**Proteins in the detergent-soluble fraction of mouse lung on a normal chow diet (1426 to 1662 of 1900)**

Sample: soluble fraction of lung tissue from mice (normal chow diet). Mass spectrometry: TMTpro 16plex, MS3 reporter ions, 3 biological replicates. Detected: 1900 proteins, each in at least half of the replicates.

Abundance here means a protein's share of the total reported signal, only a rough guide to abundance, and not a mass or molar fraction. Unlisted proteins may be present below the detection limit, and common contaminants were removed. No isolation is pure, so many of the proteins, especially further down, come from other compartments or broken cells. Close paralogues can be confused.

| rank | symbol | description | abundance (ppm) | known location |
| --- | --- | --- | --- | --- |
| 1426 | Etf1 | Eukaryotic peptide chain release factor subunit 1 | 31 | cytoplasm |
| 1427 | Snrnp70 | U1 small nuclear ribonucleoprotein 70 kDa | 31 | nucleus and nucleoplasm |
| 1428 | Srp68 | Signal recognition particle subunit SRP68 | 31 | cytoplasm and nucleus |
| 1429 | Acsl4 | Long-chain-fatty-acid--CoA ligase 4 | 31 | mitochondrion and peroxisome |
| 1430 | Dmtn | Dematin | 31 | cytoplasm and cytosol |
| 1431 | Rab5b | Ras-related protein Rab-5B | 31 | cell membrane and early endosome membrane |
| 1432 | Tor1aip1 | Torsin-1A-interacting protein 1 | 31 | nucleus |
| 1433 | Mpc2/Znf142 | Mitochondrial pyruvate carrier 2 | 31 | mitochondrion |
| 1434 | Ampd3 | AMP deaminase 3 | 30 |  |
| 1435 | Efnb1 | Ephrin-B1 | 30 | cell membrane and membrane raft |
| 1436 | Hip1 | Huntingtin-interacting protein 1 | 30 | cytoplasm and nucleus |
| 1437 | Banf1 | Barrier-to-autointegration factor | 30 | nucleus and chromosome |
| 1438 | Matr3 | Matrin-3 | 30 | nucleus |
| 1439 | Ap1g1 | AP-1 complex subunit gamma-1 | 30 | Golgi and cytoplasmic vesicle |
| 1440 | Hcfc1 | Host cell factor 1 | 30 | nucleus and cytoplasm |
| 1441 | Acbd3 | Golgi resident protein GCP60 | 30 | Golgi and mitochondrion |
| 1442 | Paics | Bifunctional phosphoribosylaminoimidazole carboxylase/phosphoribosylaminoimidazole succinocarboxamide synthetase | 30 |  |
| 1443 | Stxbp1 | Syntaxin-binding protein 1 | 30 | cytoplasm and cytosol |
| 1444 | Opa1 | Dynamin-like GTPase OPA1, mitochondrial | 30 | mitochondrion |
| 1445 | Qars1 | Glutamine--tRNA ligase | 30 | cytoplasm and cytosol |
| 1446 | Magohb/Magoh | Protein mago nashi homolog 2 | 30 | nucleus |
| 1447 | Hmgn5 | High mobility group nucleosome-binding domain-containing protein 5 | 30 | nucleus |
| 1448 | Aspn | Asporin | 29 | secreted and extracellular space |
| 1449 | H2-Q8 | H-2 class I histocompatibility antigen, Q8 alpha chain | 29 | membrane |
| 1450 | Bag5 | BAG family molecular chaperone regulator 5 | 29 |  |
| 1451 | Rida | 2-iminobutanoate/2-iminopropanoate deaminase | 29 | cytoplasm and nucleus |
| 1452 | Clip1 | CAP-Gly domain-containing linker protein 1 | 29 | cytoplasm and cytoskeleton |
| 1453 | Pccb | Propionyl-CoA carboxylase beta chain, mitochondrial | 29 | mitochondrion |
| 1454 | Pcp4l1 | Purkinje cell protein 4-like protein 1 | 29 |  |
| 1455 | Bag3 | BAG family molecular chaperone regulator 3 | 29 | nucleus and cytoplasm |
| 1456 | Bst1 | ADP-ribosyl cyclase/cyclic ADP-ribose hydrolase 2 | 29 | cell membrane |
| 1457 | Ppp1r2 | Protein phosphatase inhibitor 2 | 29 |  |
| 1458 | Appl1 | DCC-interacting protein 13-alpha | 29 | early endosome membrane and nucleus |
| 1459 | Vwf | von Willebrand factor | 29 | secreted and extracellular space |
| 1460 | Mtarc2 | Mitochondrial amidoxime reducing component 2 | 29 | mitochondrion and peroxisome |
| 1461 | Snrpd2 | Small nuclear ribonucleoprotein Sm D2 | 29 | cytoplasm and cytosol |
| 1462 | Myo18a | Unconventional myosin-XVIIIa | 29 | Golgi and cytoplasm |
| 1463 | Ppp6r3 | Serine/threonine-protein phosphatase 6 regulatory subunit 3 | 29 | cytoplasm and nucleus |
| 1464 | Kank3 | KN motif and ankyrin repeat domain-containing protein 3 | 29 |  |
| 1465 | Agk | Acylglycerol kinase, mitochondrial | 28 | mitochondrion |
| 1466 | Fnta | Protein farnesyltransferase/geranylgeranyltransferase type-1 subunit alpha | 28 |  |
| 1467 | Csad | Cysteine sulfinic acid decarboxylase | 28 |  |
| 1468 | Dapk2 | Death-associated protein kinase 2 | 28 | cytoplasm and cytoplasmic vesicle |
| 1469 | Cul5 | Cullin-5 | 28 | nucleus |
| 1470 | Sbds | Ribosome maturation protein SBDS | 28 | cytoplasm and nucleus |
| 1471 | Ptbp3 | Polypyrimidine tract-binding protein 3 | 28 |  |
| 1472 | P4ha1 | Prolyl 4-hydroxylase subunit alpha-1 | 28 | endoplasmic reticulum |
| 1473 | Fbl | rRNA 2'-O-methyltransferase fibrillarin | 28 | nucleus and nucleolus |
| 1474 | Smarca5 | SWI/SNF-related matrix-associated actin-dependent regulator of chromatin subfamily A member 5 | 28 | nucleus and chromosome |
| 1475 | Pcyt1a/Pcyt1b | Choline-phosphate cytidylyltransferase A | 28 | cytoplasm and cytosol |
| 1476 | Glul | Glutamine synthetase | 28 | cytoplasm and cytosol |
| 1477 | Arpp19/Ensa | cAMP-regulated phosphoprotein 19 | 28 | cytoplasm |
| 1478 | Slc39a4 | Zinc transporter ZIP4 | 28 | cell membrane and recycling endosome membrane |
| 1479 | Psmd3 | 26S proteasome non-ATPase regulatory subunit 3 | 28 |  |
| 1480 | Dlg1 | Disks large homolog 1 | 27 | cell membrane and basolateral cell membrane |
| 1481 | Pdia5 | Protein disulfide-isomerase A5 | 27 | endoplasmic reticulum |
| 1482 | Dnajb4 | DnaJ homolog subfamily B member 4 | 27 | cytoplasm and cell membrane |
| 1483 | Ttc38 | Tetratricopeptide repeat protein 38 | 27 |  |
| 1484 | Prkcd | Protein kinase C delta type | 27 | cytoplasm and perinuclear region |
| 1485 | Tgfb1i1 | Transforming growth factor beta-1-induced transcript 1 protein | 27 | cell junction and focal adhesion |
| 1486 | Rigi | Antiviral innate immune response receptor RIG-I | 27 | cytoplasm and cell projection |
| 1487 | Snx9 | Sorting nexin-9 | 27 | cytoplasmic vesicle membrane and cell membrane |
| 1488 | Rarres2 | Retinoic acid receptor responder protein 2 | 27 | secreted |
| 1489 | Arap3 | Arf-GAP with Rho-GAP domain, ANK repeat and PH domain-containing protein 3 | 27 | cytoplasm and cell membrane |
| 1490 | Lypla1 | Acyl-protein thioesterase 1 | 27 | cytoplasm and cell membrane |
| 1491 | Abca3 | Phospholipid-transporting ATPase ABCA3 | 27 | endosome and multivesicular body membrane |
| 1492 | Ahsa1 | Activator of 90 kDa heat shock protein ATPase homolog 1 | 26 | cytoplasm and cytosol |
| 1493 | Fah | Fumarylacetoacetase | 26 |  |
| 1494 | Hsph1 | Heat shock protein 105 kDa | 26 | cytoplasm and nucleus |
| 1495 | Rgcc | Regulator of cell cycle RGCC | 26 | cytoplasm and nucleus |
| 1496 | Ndufb7 | NADH dehydrogenase [ubiquinone] 1 beta subcomplex subunit 7 | 26 | mitochondrion |
| 1497 | Cspg4 | Chondroitin sulfate proteoglycan 4 | 26 | cell membrane and apical cell membrane |
| 1498 | Sh3gl1 | Endophilin-A2 | 26 | cytoplasm and early endosome membrane |
| 1499 | Iars1 | Isoleucine--tRNA ligase, cytoplasmic | 26 | cytoplasm and cytosol |
| 1500 | Colec12 | Collectin-12 | 26 | membrane |
| 1501 | Reep6 | Receptor expression-enhancing protein 6 | 26 | endoplasmic reticulum and cytoplasmic vesicle |
| 1502 | Pip4k2b/Pip4k2a | Phosphatidylinositol 5-phosphate 4-kinase type-2 beta | 26 | endoplasmic reticulum and cell membrane |
| 1503 | Ndufa7 | NADH dehydrogenase [ubiquinone] 1 alpha subcomplex subunit 7 | 26 | mitochondrion |
| 1504 | Sephs1 | Selenide, water dikinase 1 | 26 | cell membrane and nucleus |
| 1505 | Bst2 | Bone marrow stromal antigen 2 | 26 | Golgi and cell membrane |
| 1506 | Ssr4 | Translocon-associated protein subunit delta | 26 | endoplasmic reticulum |
| 1507 | Gpd1 | Glycerol-3-phosphate dehydrogenase [NAD(+)], cytoplasmic | 25 | cytoplasm |
| 1508 | Trap1 | Heat shock protein 75 kDa, mitochondrial | 25 | mitochondrion |
| 1509 | Adipoq | Adiponectin | 25 | secreted |
| 1510 | Ero1a | ERO1-like protein alpha | 25 | endoplasmic reticulum and Golgi |
| 1511 | Git2 | ARF GTPase-activating protein GIT2 | 25 |  |
| 1512 | Tnpo1 | Transportin-1 | 25 | cytoplasm and nucleus |
| 1513 | Unc45a | Protein unc-45 homolog A | 25 | cytoplasm and perinuclear region |
| 1514 | Erp29 | Endoplasmic reticulum resident protein 29 | 25 | endoplasmic reticulum and melanosome |
| 1515 | Fubp1 | Far upstream element-binding protein 1 | 25 | nucleus |
| 1516 | Uqcrfs1 | Cytochrome b-c1 complex subunit Rieske, mitochondrial | 25 | mitochondrion |
| 1517 | Sec22b | Vesicle-trafficking protein SEC22b | 25 | endoplasmic reticulum and Golgi |
| 1518 | Vac14 | Protein VAC14 homolog | 25 | endosome membrane and microsome membrane |
| 1519 | Chmp3 | Charged multivesicular body protein 3 | 25 | cytoplasm and cytosol |
| 1520 | Cdv3 | Protein CDV3 | 25 | cytoplasm |
| 1521 | Ppp2r5c | Serine/threonine-protein phosphatase 2A 56 kDa regulatory subunit gamma isoform | 24 | nucleus and chromosome |
| 1522 | Ccdc47 | PAT complex subunit CCDC47 | 24 | endoplasmic reticulum and rough endoplasmic reticulum membrane |
| 1523 | Cdc42ep4 | Cdc42 effector protein 4 | 24 | endomembrane system and cytoplasm |
| 1524 | Hmgcl | Hydroxymethylglutaryl-CoA lyase, mitochondrial | 24 | mitochondrion and peroxisome |
| 1525 | Rpl27a | Large ribosomal subunit protein uL15 | 24 | cytoplasm |
| 1526 | Nkiras2 | NF-kappa-B inhibitor-interacting Ras-like protein 2 | 24 | cytoplasm |
| 1527 | Plxnb2 | Plexin-B2 | 24 | cell membrane |
| 1528 | Cul3 | Cullin-3 | 24 | nucleus and Golgi |
| 1529 | Isoc1 | Isochorismatase domain-containing protein 1 | 24 |  |
| 1530 | Sun1 | SUN domain-containing protein 1 | 24 | nucleus and cytoplasmic vesicle |
| 1531 | Hacd3 | Very-long-chain (3R)-3-hydroxyacyl-CoA dehydratase 3 | 24 | endoplasmic reticulum |
| 1532 | Fnbp1l | Formin-binding protein 1-like | 24 | cytoplasm and cytoskeleton |
| 1533 | Sqor | Sulfide:quinone oxidoreductase, mitochondrial | 24 | mitochondrion |
| 1534 | Acox1 | Peroxisomal acyl-coenzyme A oxidase 1 | 24 | peroxisome |
| 1535 | Ankrd44 | Serine/threonine-protein phosphatase 6 regulatory ankyrin repeat subunit B | 24 |  |
| 1536 | Get3 | ATPase GET3 | 24 | cytoplasm and endoplasmic reticulum |
| 1537 | Pacs1 | Phosphofurin acidic cluster sorting protein 1 | 24 | Golgi |
| 1538 | Rbm39 | RNA-binding protein 39 | 24 | nucleus |
| 1539 | Ddx19a | ATP-dependent RNA helicase DDX19A | 24 | cytoplasm and nucleus |
| 1540 | Clpp | ATP-dependent Clp protease proteolytic subunit, mitochondrial | 24 | mitochondrion |
| 1541 | Kank4 | KN motif and ankyrin repeat domain-containing protein 4 | 24 | cytoplasm |
| 1542 | Mcts1/Mcts2 | Malignant T-cell-amplified sequence 1 | 24 | cytoplasm |
| 1543 | Rcn1 | Reticulocalbin-1 | 24 | endoplasmic reticulum |
| 1544 | Rab12 | Ras-related protein Rab-12 | 24 | recycling endosome membrane and lysosome |
| 1545 | Arhgef7 | Rho guanine nucleotide exchange factor 7 | 24 | cell junction and focal adhesion |
| 1546 | Hip1r | Huntingtin-interacting protein 1-related protein | 23 | cytoplasm and perinuclear region |
| 1547 | Itgav | Integrin alpha-V | 23 | cell membrane and cell junction |
| 1548 | Nceh1 | Neutral cholesterol ester hydrolase 1 | 23 | cell membrane and microsome |
| 1549 | Myo1e | Unconventional myosin-Ie | 23 | cytoplasm and cell junction |
| 1550 | Atxn10 | Ataxin-10 | 23 | cytoplasm and perinuclear region |
| 1551 | Rock2 | Rho-associated protein kinase 2 | 23 | cytoplasm and cell membrane |
| 1552 | Tns3 | Tensin-3 | 23 | cell junction and focal adhesion |
| 1553 | Sacm1l | Phosphatidylinositol-3-phosphatase SAC1 | 23 | endoplasmic reticulum and Golgi |
| 1554 | Cops3 | COP9 signalosome complex subunit 3 | 23 | cytoplasm and nucleus |
| 1555 | Ptpn12 | Tyrosine-protein phosphatase non-receptor type 12 | 23 | cytoplasm and cell junction |
| 1556 | Eif3d | Eukaryotic translation initiation factor 3 subunit D | 23 | cytoplasm |
| 1557 | Slc34a2/Slc34a1 | Sodium-dependent phosphate transport protein 2B | 23 | apical cell membrane |
| 1558 | Pcna | Proliferating cell nuclear antigen | 23 | nucleus |
| 1559 | Scrib | Protein scribble homolog | 23 | cell membrane and cell junction |
| 1560 | Cstf2/Cstf2t | Cleavage stimulation factor subunit 2 | 23 | nucleus |
| 1561 | Acaca | Acetyl-CoA carboxylase 1 | 23 | cytoplasm and cytosol |
| 1562 | Prxl2a | Peroxiredoxin-like 2A | 22 | cytoplasm and secreted |
| 1563 | Ppt1 | Palmitoyl-protein thioesterase 1 | 22 | lysosome and secreted |
| 1564 | Fgf1 | Fibroblast growth factor 1 | 22 | secreted and cytoplasm |
| 1565 | Nit2 | Omega-amidase NIT2 | 22 | cytoplasm |
| 1566 | Cacybp | Calcyclin-binding protein | 22 | nucleus and cytoplasm |
| 1567 | Ppm1g | Protein phosphatase 1G | 22 | nucleus and membrane |
| 1568 | Necap2 | Adaptin ear-binding coat-associated protein 2 | 22 | cytoplasmic vesicle and clathrin-coated vesicle membrane |
| 1569 | Cops7a | COP9 signalosome complex subunit 7a | 22 | cytoplasm and nucleus |
| 1570 | Twf1 | Twinfilin-1 | 22 | cytoplasm and cytoskeleton |
| 1571 | Nop56 | Nucleolar protein 56 | 22 | nucleus and nucleolus |
| 1572 | Gusb | Beta-glucuronidase | 22 | lysosome and endoplasmic reticulum |
| 1573 | Srp72 | Signal recognition particle subunit SRP72 | 22 |  |
| 1574 | Impdh2 | Inosine-5'-monophosphate dehydrogenase 2 | 22 | cytoplasm and nucleus |
| 1575 | Apmap | Adipocyte plasma membrane-associated protein | 22 | membrane |
| 1576 | Gnao1 | Guanine nucleotide-binding protein G(o) subunit alpha | 21 | cell membrane and membrane |
| 1577 | Nrbp1 | Nuclear receptor-binding protein | 21 | cytoplasm and cell cortex |
| 1578 | Nrdc | Nardilysin | 21 | mitochondrion and cell projection |
| 1579 | Eif3h | Eukaryotic translation initiation factor 3 subunit H | 21 | cytoplasm |
| 1580 | Prkab1 | 5'-AMP-activated protein kinase subunit beta-1 | 21 |  |
| 1581 | Tm9sf3 | Transmembrane 9 superfamily member 3 | 21 | membrane |
| 1582 | Hck | Tyrosine-protein kinase HCK | 21 | cytoplasmic vesicle and secretory vesicle |
| 1583 | Ano6 | Anoctamin-6 | 21 | cell membrane |
| 1584 | Gm2a | Ganglioside GM2 activator | 21 | lysosome |
| 1585 | Tomm34 | Mitochondrial import receptor subunit TOM34 | 21 | cytoplasm and mitochondrion |
| 1586 | Cfi | Complement factor I | 21 | secreted and extracellular space |
| 1587 | Nploc4 | Nuclear protein localization protein 4 homolog | 21 | cytoplasm and cytosol |
| 1588 | Stx3 | Syntaxin-3 | 21 | membrane and photoreceptor inner segment |
| 1589 | Mccc1 | Methylcrotonoyl-CoA carboxylase subunit alpha, mitochondrial | 21 | mitochondrion |
| 1590 | Ass1 | Argininosuccinate synthase | 21 | cytoplasm and cytosol |
| 1591 | Tgfbi | Transforming growth factor-beta-induced protein ig-h3 | 21 | secreted and extracellular space |
| 1592 | Rars1 | Arginine--tRNA ligase, cytoplasmic | 21 | cytoplasm and cytosol |
| 1593 | Col6a2 | Collagen alpha-2(VI) chain | 21 | secreted and extracellular space |
| 1594 | Ociad1 | OCIA domain-containing protein 1 | 20 | endosome |
| 1595 | Selenof | Selenoprotein F | 20 | endoplasmic reticulum |
| 1596 | Agpat4 | 1-acyl-sn-glycerol-3-phosphate acyltransferase delta | 20 | endoplasmic reticulum |
| 1597 | Arhgap17 | Rho GTPase-activating protein 17 | 20 | membrane and cytoplasm |
| 1598 | Adgrf5 | Adhesion G protein-coupled receptor F5 | 20 | cell membrane |
| 1599 | Ambp | Protein AMBP | 20 | secreted and endoplasmic reticulum |
| 1600 | Git1 | ARF GTPase-activating protein GIT1 | 20 | cytoplasm and presynapse |
| 1601 | Sf3a3 | Splicing factor 3A subunit 3 | 20 | nucleus |
| 1602 | Csnk1d/Csnk1e | Casein kinase I isoform delta | 20 | cytoplasm and nucleus |
| 1603 | Wasl | Actin nucleation-promoting factor WASL | 20 | cytoplasm and cytoskeleton |
| 1604 | Snu13 | NHP2-like protein 1 | 20 | nucleus and nucleolus |
| 1605 | Bax | Apoptosis regulator BAX | 20 | mitochondrion and cytoplasm |
| 1606 | Sec14l4 | SEC14-like protein 4 | 20 |  |
| 1607 | Egfr | Epidermal growth factor receptor | 20 | cell membrane and endoplasmic reticulum |
| 1608 | Evpl | Envoplakin | 20 | cell junction and desmosome |
| 1609 | Tma7 | Translation machinery-associated protein 7 | 19 |  |
| 1610 | Itga2b | Integrin alpha-IIb | 19 | membrane |
| 1611 | Dnaja4 | DnaJ homolog subfamily A member 4 | 19 | membrane |
| 1612 | Cstf3 | Cleavage stimulation factor subunit 3 | 19 | nucleus |
| 1613 | Ddx21 | Nucleolar RNA helicase 2 | 19 | nucleus and nucleolus |
| 1614 | Tollip | Toll-interacting protein | 19 | cytoplasm and endosome |
| 1615 | Bin1 | Myc box-dependent-interacting protein 1 | 19 | nucleus and cytoplasm |
| 1616 | Mpp2 | MAGUK p55 subfamily member 2 | 19 | cell projection and dendrite |
| 1617 | Eci2 | Enoyl-CoA delta isomerase 2 | 19 | mitochondrion and peroxisome |
| 1618 | Anxa9 | Annexin A9 | 19 |  |
| 1619 | Camk2g | Calcium/calmodulin-dependent protein kinase type II subunit gamma | 19 | sarcoplasmic reticulum membrane |
| 1620 | Fbln1 | Fibulin-1 | 19 | secreted and extracellular space |
| 1621 | Ctbp1/Ctbp2 | C-terminal-binding protein 1 | 19 | cytoplasm and nucleus |
| 1622 | Lamtor1 | Ragulator complex protein LAMTOR1 | 19 | lysosome and late endosome membrane |
| 1623 | Rab27a | Ras-related protein Rab-27A | 19 | membrane and melanosome |
| 1624 | Serpind1 | Heparin cofactor 2 | 19 |  |
| 1625 | Dcun1d1 | DCN1-like protein 1 | 19 | nucleus and cytoplasm |
| 1626 | Sort1 | Sortilin | 19 | Golgi and endosome membrane |
| 1627 | Rps6 | Small ribosomal subunit protein eS6 | 19 | cytoplasm and nucleus |
| 1628 | Slc39a7 | Zinc transporter SLC39A7 | 19 | endoplasmic reticulum and Golgi |
| 1629 | Mgll | Monoglyceride lipase | 19 | cytoplasm and cytosol |
| 1630 | Cops5 | COP9 signalosome complex subunit 5 | 19 | cytoplasm and cytosol |
| 1631 | Aldh3b1 | Aldehyde dehydrogenase family 3 member B1 | 19 | cell membrane |
| 1632 | Nt5c3a | Cytosolic 5'-nucleotidase 3A | 19 | cytoplasm |
| 1633 | Hagh | Hydroxyacylglutathione hydrolase, mitochondrial | 19 | mitochondrion and cytoplasm |
| 1634 | Igha | Ig alpha chain C region | 19 |  |
| 1635 | Eif3l | Eukaryotic translation initiation factor 3 subunit L | 18 | cytoplasm |
| 1636 | Bag1 | BAG family molecular chaperone regulator 1 | 18 | nucleus and cytoplasm |
| 1637 | Csk | Tyrosine-protein kinase CSK | 18 | cytoplasm and cell membrane |
| 1638 | Cd44 | CD44 antigen | 18 | cell membrane and cell projection |
| 1639 | Arl6ip5 | PRA1 family protein 3 | 18 | endoplasmic reticulum and cell membrane |
| 1640 | C8a | Complement component C8 alpha chain | 18 | secreted and target cell membrane |
| 1641 | Ddost | Dolichyl-diphosphooligosaccharide--protein glycosyltransferase 48 kDa subunit | 18 | endoplasmic reticulum |
| 1642 | Vbp1 | Prefoldin subunit 3 | 18 | cytoplasm and nucleus |
| 1643 | Elmo1 | Engulfment and cell motility protein 1 | 18 | cytoplasm and cell membrane |
| 1644 | Ubr4 | E3 ubiquitin-protein ligase UBR4 | 18 | cytoplasm and cytoskeleton |
| 1645 | Itga6 | Integrin alpha-6 | 18 | cell membrane |
| 1646 | Adpgk | ADP-dependent glucokinase | 18 | secreted |
| 1647 | Rmdn1 | Regulator of microtubule dynamics protein 1 | 18 | cytoplasm and cytoskeleton |
| 1648 | Pltp | Phospholipid transfer protein | 18 | secreted and nucleus |
| 1649 | Lzic | Protein LZIC | 18 |  |
| 1650 | Ptrh2 | Peptidyl-tRNA hydrolase 2, mitochondrial | 18 | mitochondrion |
| 1651 | Idh3g | Isocitrate dehydrogenase [NAD] subunit gamma 1, mitochondrial | 18 | mitochondrion |
| 1652 | Ykt6 | Synaptobrevin homolog YKT6 | 18 | cytoplasm and cytosol |
| 1653 | Srrt | Serrate RNA effector molecule homolog | 17 | nucleus and nucleoplasm |
| 1654 | Mogs | Mannosyl-oligosaccharide glucosidase | 17 | endoplasmic reticulum |
| 1655 | Pck2 | Phosphoenolpyruvate carboxykinase [GTP], mitochondrial | 17 | mitochondrion |
| 1656 | Puf60 | Poly(U)-binding-splicing factor PUF60 | 17 | nucleus |
| 1657 | Srsf11 | Serine and arginine-rich splicing factor 11 | 17 |  |
| 1658 | Smc3 | Structural maintenance of chromosomes protein 3 | 17 | nucleus and chromosome |
| 1659 | Pdhx | Pyruvate dehydrogenase protein X component, mitochondrial | 17 | mitochondrion |
| 1660 | Huwe1 | E3 ubiquitin-protein ligase HUWE1 | 17 | cytoplasm and nucleus |
| 1661 | Hars1 | Histidine--tRNA ligase, cytoplasmic | 17 | cytoplasm |
| 1662 | Iah1 | Isoamyl acetate-hydrolyzing esterase 1 homolog | 17 |  |